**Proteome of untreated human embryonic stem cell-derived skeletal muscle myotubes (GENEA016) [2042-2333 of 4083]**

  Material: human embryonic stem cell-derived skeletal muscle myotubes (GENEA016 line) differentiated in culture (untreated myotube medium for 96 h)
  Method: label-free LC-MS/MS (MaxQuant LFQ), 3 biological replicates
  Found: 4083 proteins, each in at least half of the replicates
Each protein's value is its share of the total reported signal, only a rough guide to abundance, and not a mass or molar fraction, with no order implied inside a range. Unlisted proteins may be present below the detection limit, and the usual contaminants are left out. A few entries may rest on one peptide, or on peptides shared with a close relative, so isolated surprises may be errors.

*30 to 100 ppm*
  Mth938 domain-containing protein (AAMDC)
  BRISC complex subunit Abraxas 2 (ABRAXAS2)
  Acyl-CoA dehydrogenase family member 10 (ACAD10)
  Arf-GAP with coiled-coil, ANK repeat and PH domain-containing protein 2 (ACAP2/ACAP1)
  Medium-chain acyl-CoA ligase ACSF2, mitochondrial (ACSF2)
  Gamma-adducin (ADD3)
  Actin filament-associated protein 1-like 1 (AFAP1L1)
  AH receptor-interacting protein (AIP)
  A-kinase anchor protein 12 (AKAP12)
  A-kinase anchor protein 9 (AKAP9)
  RAC-beta serine/threonine-protein kinase (AKT2)
  Delta-1-pyrroline-5-carboxylate dehydrogenase, mitochondrial (ALDH4A1)
  UDP-N-acetylglucosamine transferase subunit ALG13 (ALG13)
  Annexin A7 (ANXA7)
  Amyloid beta precursor like protein 2 (APLP2)
  RNA helicase aquarius (AQR)
  Arf-GAP with Rho-GAP domain, ANK repeat and PH domain-containing protein 1 (ARAP1)
  Arfaptin-1 (ARFIP1)
  E3 ubiquitin-protein ligase ARIH1 (ARIH1)
  Armadillo repeat-containing protein 1 (ARMC1)
  Armadillo repeat-containing X-linked protein 1 (ARMCX1)
  cAMP-regulated phosphoprotein 19 (ARPP19)
  Arylsulfatase B (ARSB/ARSI)
  Ubiquitin-like modifier-activating enzyme ATG7 (ATG7)
  Galactosylgalactosylxylosylprotein 3-beta-glucuronosyltransferase 3 (B3GAT3/B3GAT2)
  Ribosome biogenesis protein BMS1 homolog (BMS1)
  Serine hydrolase BPHL (BPHL)
  Carbonic anhydrase 12 (CA12)
  Cell adhesion molecule 1 (CADM1)
  Caspase-4 (CASP4/CASP5)
  Caspase-7 (CASP7)
  Cell division cycle and apoptosis regulator protein 1 (CCAR1)
  Coiled-coil domain-containing protein 22 (CCDC22)
  Copper chaperone for superoxide dismutase (CCS)
  Ubiquitin-conjugating enzyme E2 R1 (CDC34)
  Cell division control protein 42 homolog (CDC42)
  Cyclin-dependent kinase 5 (CDK5)
  Cell surface hyaluronidase CEMIP2 (CEMIP2)
  Calcium homeostasis endoplasmic reticulum protein (CHERP)
  Probable cytosolic iron-sulfur protein assembly protein CIAO1 (CIAO1)
  Carboxymethylenebutenolidase homolog (CMBL)
  Conserved oligomeric Golgi complex subunit 7 (COG7)
  Conserved oligomeric Golgi complex subunit 8 (COG8)
  Collagen alpha-2(IV) chain (COL4A2)
  COMM domain-containing protein 7 (COMMD7)
  Cleavage and polyadenylation specificity factor subunit 7 (CPSF7)
  Tyrosine-protein kinase CSK (CSK/MATK)
  Casein kinase I isoform alpha (CSNK1A1/CSNK1A1L)
  Cysteine and glycine-rich protein 2 (CSRP2)
  Cleavage stimulation factor subunit 2 tau variant (CSTF2T)
  Di-N-acetylchitobiase (CTBS)
  Protein CutA (CUTA)
  Uncharacterized protein CXorf38 (CXorf38)
  Probable ATP-dependent RNA helicase DDX56 (DDX56)
  Protein diaphanous homolog 2 (DIAPH2)
  Endoribonuclease Dicer (DICER1)
  DnaJ homolog subfamily A member 3, mitochondrial (DNAJA3)
  DnaJ homolog subfamily B member 1 (DNAJB1)
  Dedicator of cytokinesis protein 10 (DOCK10)
  E3 ubiquitin-protein ligase DTX3L (DTX3L)
  Cytoplasmic dynein 1 intermediate chain 2 (DYNC1I2)
  Cytoplasmic dynein 1 light intermediate chain 2 (DYNC1LI2)
  Dynein light chain roadblock-type 1 (DYNLRB1)
  Dual specificity tyrosine-phosphorylation-regulated kinase 1B (DYRK1B)
  Probable rRNA-processing protein EBP2 (EBNA1BP2)
  Translation initiation factor eIF2B subunit alpha (EIF2B1)
  Translation initiation factor eIF2B subunit beta (EIF2B2)
  Eukaryotic translation initiation factor 3 subunit K (EIF3K)
  Eukaryotic translation initiation factor 4 gamma 3 (EIF4G3)
  ELAV-like protein 2 (ELAVL2/ELAVL4/ELAVL3)
  Elongator complex protein 3 (ELP3)
  Endoplasmic reticulum membrane protein complex subunit 7 (EMC7)
  Ectonucleotide pyrophosphatase/phosphodiesterase family member 1 (ENPP1)
  Endoplasmic reticulum lectin 1 (ERLEC1)
  Electron transfer flavoprotein-ubiquinone oxidoreductase, mitochondrial (ETFDH)
  Exosome complex component 10 (EXOSC10)
  Exosome complex component RRP40 (EXOSC3)
  Coagulation factor XIII A chain (F13A1)
  Protein FAM171A2 (FAM171A2/FAM171A1)
  Protein FAM91A1 (FAM91A1/LINC00869)
  Protein FAM98B (FAM98B)
  Fibulin-1 (FBLN1)
  Flap endonuclease 1 (FEN1)
  Four and a half LIM domains protein 2 (FHL2)
  Flotillin-2 (FLOT2)
  Protein farnesyltransferase/geranylgeranyltransferase type-1 subunit alpha (FNTA)
  FRAS1-related extracellular matrix protein 2 (FREM2)
  Protein furry homolog-like (FRYL)
  Rab GDP dissociation inhibitor alpha (GDI1)
  Glutathione hydrolase 5 proenzyme (GGT5)
  GRB10-interacting GYF protein 2 (GIGYF2)
  Glycerol kinase (GK/GK3/GK2)
  Mannose-1-phosphate guanylyltransferase catalytic subunit beta (GMPPB)
  Guanine nucleotide-binding protein subunit alpha-11 (GNA11)
  Guanine nucleotide-binding protein subunit beta-4 (GNB4)
  Golgi-associated PDZ and coiled-coil motif-containing protein (GOPC)
  GPI-anchor transamidase component GPAA1 (GPAA1)
  Glypican-6 (GPC6)
  Glutathione S-transferase theta-2B (GSTT2B/GSTT2)
  Glucoside xylosyltransferase 1 (GXYLT1)
  Glucoside xylosyltransferase 2 (GXYLT2)
  Heme-binding protein 1 (HEBP1)
  Heme-binding protein 2 (HEBP2)
  Porphobilinogen deaminase (HMBS)
  Inactive hydroxysteroid dehydrogenase-like protein 1 (HSDL1)
  Heat shock protein beta-8 (HSPB8)
  Iduronate 2-sulfatase (IDS)
  U3 small nucleolar ribonucleoprotein protein IMP3 (IMP3)
  Integrator complex subunit 3 (INTS3)
  E3 ubiquitin-protein ligase Itchy homolog (ITCH/WWP1)
  Kinase D-interacting substrate of 220 kDa (KIDINS220)
  Ragulator complex protein LAMTOR2 (LAMTOR2)
  Leucine--tRNA ligase, mitochondrial (LARS2)
  Ribosomal biogenesis protein LAS1L (LAS1L)
  Leucine carboxyl methyltransferase 1 (LCMT1)
  Leiomodin-3 (LMOD3)
  U6 snRNA-associated Sm-like protein LSm6 (LSM6)
  E3 ubiquitin-protein ligase listerin (LTN1)
  Dolichyl-diphosphooligosaccharide--protein glycosyltransferase subunit MAGT1 (MAGT1)
  Mannosyl-oligosaccharide 1,2-alpha-mannosidase IC (MAN1C1)
  Epididymis-specific alpha-mannosidase (MAN2B2)
  Mitogen-activated protein kinase 14 (MAPK14)
  Matrilin-2 (MATN2)
  Muscleblind-like protein 1 (MBNL1)
  Major facilitator superfamily domain-containing protein 10 (MFSD10)
  Calcium uptake protein 2, mitochondrial (MICU2)
  Interstitial collagenase (MMP1)
  72 kDa type IV collagenase (MMP2)
  Methylmalonyl-CoA mutase, mitochondrial (MMUT)
  Mannose-P-dolichol utilization defect 1 protein (MPDU1)
  Multiple PDZ domain protein (MPDZ/PATJ)
  Methylthioribose-1-phosphate isomerase (MRI1)
  Large ribosomal subunit protein bL21m (MRPL21)
  Large ribosomal subunit protein uL23m (MRPL23)
  Large ribosomal subunit protein bL28m (MRPL28)
  Large ribosomal subunit protein bL9m (MRPL9)
  Large ribosomal subunit protein mL66 (MRPS18A)
  Small ribosomal subunit protein uS5m (MRPS5)
  Small ribosomal subunit protein uS9m (MRPS9)
  mRNA turnover protein 4 homolog (MRTO4)
  NADH-ubiquinone oxidoreductase chain 4 (MT-ND4)
  Metastasis-associated protein MTA2 (MTA2)
  Diphosphomevalonate decarboxylase (MVD)
  Unconventional myosin-Va (MYO5A)
  Myomesin-2 (MYOM2)
  N-alpha-acetyltransferase 25, NatB auxiliary subunit (NAA25)
  N-alpha-acetyltransferase 35, NatC auxiliary subunit (NAA35)
  N-alpha-acetyltransferase 38, NatC auxiliary subunit (NAA38)
  Glutamine-dependent NAD(+) synthetase (NADSYN1)
  N-acetylneuraminate-9-phosphate synthase (NANS)
  Nicotinate phosphoribosyltransferase (NAPRT)
  Protein NDRG3 (NDRG3)
  NADH dehydrogenase [ubiquinone] 1 alpha subcomplex subunit 5 (NDUFA5)
  NADH dehydrogenase [ubiquinone] 1 alpha subcomplex assembly factor 2 (NDUFAF2)
  NADH dehydrogenase [ubiquinone] flavoprotein 2, mitochondrial (NDUFV2)
  E3 ubiquitin-protein ligase NEDD4-like (NEDD4L)
  Sialidase-1 (NEU1)
  Nexilin (NEXN)
  Nuclear factor NF-kappa-B p100 subunit (NFKB2)
  Nischarin (NISCH)
  NmrA-like family domain-containing protein 1 (NMRAL1)
  Glycylpeptide N-tetradecanoyltransferase 1 (NMT1)
  Neurogenic locus notch homolog protein 3 (NOTCH3)
  Probable aminopeptidase NPEPL1 (NPEPL1)
  NAD(P)H dehydrogenase [quinone] 1 (NQO1)
  Neuropilin-1 (NRP1)
  Tudor-interacting repair regulator protein (NUDT16L1)
  Nuclear pore complex protein Nup153 (NUP153)
  OCIA domain-containing protein 2 (OCIAD2)
  Optic atrophy 3 protein (OPA3)
  Oxysterol-binding protein-related protein 9 (OSBPL9)
  Platelet-activating factor acetylhydrolase IB subunit beta (PAFAH1B1)
  4'-phosphopantetheine phosphatase (PANK4)
  Protein mono-ADP-ribosyltransferase PARP14 (PARP14)
  Protein PBDC1 (PBDC1)
  Propionyl-CoA carboxylase beta chain, mitochondrial (PCCB)
  Phosphoenolpyruvate carboxykinase [GTP], mitochondrial (PCK2/PCK1)
  Procollagen C-endopeptidase enhancer 1 (PCOLCE)
  Ethanolamine-phosphate cytidylyltransferase (PCYT2)
  2',5'-phosphodiesterase 12 (PDE12)
  Platelet-derived growth factor receptor beta (PDGFRB)
  Pyridoxal-dependent decarboxylase domain-containing protein 1 (PDXDC1/PDXDC2P)
  Peroxisomal membrane protein 11B (PEX11B)
  Peroxisomal membrane protein PEX14 (PEX14)
  Phosphatidylinositol 4-kinase alpha (PI4KA/PI4KAP2/PI4KAP1)
  Phosphatidylinositol 4-kinase beta (PI4KB)
  GPI-anchor transamidase (PIGK)
  Phosphatidylinositol 4-phosphate 5-kinase type-1 gamma (PIP5K1C/PIP5K1B)
  Serine/threonine-protein kinase N1 (PKN1)
  Phospholipase A-2-activating protein (PLAA)
  Pyridoxal phosphate homeostasis protein (PLPBP)
  Mitochondrial-processing peptidase subunit beta (PMPCB)
  Bifunctional polynucleotide phosphatase/kinase (PNKP)
  DNA-directed RNA polymerase II subunit RPB1 (POLR2A)
  Liprin-beta-1 (PPFIBP1)
  Protein phosphatase 1 regulatory subunit 12A (PPP1R12A)
  Serine/threonine-protein phosphatase 2B catalytic subunit beta isoform (PPP3CB)
  Serine/threonine-protein phosphatase 6 catalytic subunit (PPP6C)
  Serine/threonine-protein phosphatase 6 regulatory subunit 3 (PPP6R3)
  5'-AMP-activated protein kinase catalytic subunit alpha-1 (PRKAA1)
  Protein kinase C alpha type (PRKCA)
  Protein PRRC2A (PRRC2A)
  Phosphatidylserine synthase 1 (PTDSS1)
  Pseudouridine-5'-phosphatase (PUDP)
  Pseudouridylate synthase 7 homolog (PUS7)
  Parvalbumin alpha (PVALB)
  Ras-related protein Rab-12 (RAB12)
  Guanine nucleotide exchange factor MSS4 (RABIF)
  Ras-related C3 botulinum toxin substrate 2 (RAC2)
  Double-strand-break repair protein rad21 homolog (RAD21/RAD21L1)
  DNA repair protein RAD50 (RAD50)
  mRNA export factor RAE1 (RAE1)
  Ras GTPase-activating protein 1 (RASA1)
  Serine hydrolase RBBP9 (RBBP9)
  Retinol-binding protein 1 (RBP1)
  RNA-binding protein with multiple splicing (RBPMS)
  Protein RCC2 (RCC2)
  Reticulocalbin-1 (RCN1)
  Reticulocalbin-3 (RCN3)
  Retinol dehydrogenase 14 (RDH14)
  RAB11-binding protein RELCH (RELCH)
  Replication factor C subunit 5 (RFC5)
  Mitochondrial Rho GTPase 1 (RHOT1)
  Rapamycin-insensitive companion of mTOR (RICTOR)
  RUN and FYVE domain-containing protein 1 (RUFY1)
  Histone deacetylase complex subunit SAP18 (SAP18)
  SR-related and CTD-associated factor 8 (SCAF8)
  Protein SEC13 homolog (SEC13)
  Septin-10 (SEPTIN10)
  Leucine-rich repeat protein SHOC-2 (SHOC2)
  Nucleotide exchange factor SIL1 (SIL1)
  Sialin (SLC17A5)
  Long-chain fatty acid transport protein 4 (SLC27A4)
  Sodium/hydrogen exchanger 1 (SLC9A1)
  STE20-like serine/threonine-protein kinase (SLK)
  SWI/SNF-related matrix-associated actin-dependent regulator of chromatin subfamily A member 1 (SMARCA1)
  SWI/SNF-related matrix-associated actin-dependent regulator of chromatin subfamily E member 1 (SMARCE1)
  Structural maintenance of chromosomes protein 2 (SMC2)
  Structural maintenance of chromosomes protein 3 (SMC3)
  Sorting nexin-4 (SNX4)
  Serine palmitoyltransferase 1 (SPTLC1)
  Squalene monooxygenase (SQLE)
  StAR-related lipid transfer protein 13 (STARD13)
  STE20/SPS1-related proline-alanine-rich protein kinase (STK39)
  Stomatin-like protein 2, mitochondrial (STOML2)
  Striatin (STRN)
  Syntaxin-binding protein 2 (STXBP2)
  Protein SGT1 homolog (SUGT1)
  Symplekin (SYMPK)
  TBC1 domain family member 15 (TBC1D15)
  TBC1 domain family member 9B (TBC1D9B/TBC1D9)
  Transcriptional enhancer factor TEF-3 (TEAD4)
  THUMP domain-containing protein 1 (THUMPD1)
  Mitochondrial import inner membrane translocase subunit TIM50 (TIMM50)
  Talin-2 (TLN2)
  Bax inhibitor 1 (TMBIM6)
  Transmembrane emp24 domain-containing protein 10 (TMED10)
  Transmembrane emp24 domain-containing protein 2 (TMED2)
  Transmembrane protein 126A (TMEM126A)
  Transmembrane protein 70, mitochondrial (TMEM70)
  Tensin-1 (TNS1)
  Mitochondrial import receptor subunit TOM34 (TOMM34)
  TNF receptor-associated factor 6 (TRAF6)
  Triple functional domain protein (TRIO/KALRN)
  Pachytene checkpoint protein 2 homolog (TRIP13)
  Activating signal cointegrator 1 (TRIP4)
  Thyroid receptor-interacting protein 6 (TRIP6)
  Transient receptor potential cation channel subfamily V member 2 (TRPV2)
  Translin-associated protein X (TSNAX)
  Tetratricopeptide repeat protein 9C (TTC9C)
  Tubulin alpha-8 chain (TUBA8)
  Gamma-tubulin complex component 2 (TUBGCP2)
  Gamma-tubulin complex component 3 (TUBGCP3)
  Twinfilin-1 (TWF1)
  Thioredoxin domain-containing protein 15 (TXNDC15)
  Ubiquitin-protein ligase E3A (UBE3A)
  Ubiquilin-2 (UBQLN2)
  E3 ubiquitin-protein ligase UBR1 (UBR1)
  Ubiquitin carboxyl-terminal hydrolase isozyme L5 (UCHL5)
  Ubiquitin-conjugating enzyme E2 variant 3 (UEVLD)
  U3 small nucleolar RNA-associated protein 4 homolog (UTP4)
  Vacuolar protein sorting-associated protein 11 homolog (VPS11)
  Vacuolar protein sorting-associated protein 16 homolog (VPS16)
  VPS35 endosomal protein-sorting factor-like (VPS35L)
  Vacuolar protein-sorting-associated protein 36 (VPS36)
  Vacuolar protein sorting-associated protein 41 homolog (VPS41)
  Vacuolar protein sorting-associated protein 51 homolog (VPS51)
  WD repeat-containing protein 26 (WDR26)
  Tyrosine-protein kinase Yes (YES1/HCK/FGR)
  Zinc finger protein 512 (ZNF512)
  Zinc-regulated GTPase metalloprotein activator 1A (ZNG1A/ZNG1E/ZNG1C/…)
  Centromere/kinetochore protein zw10 homolog (ZW10)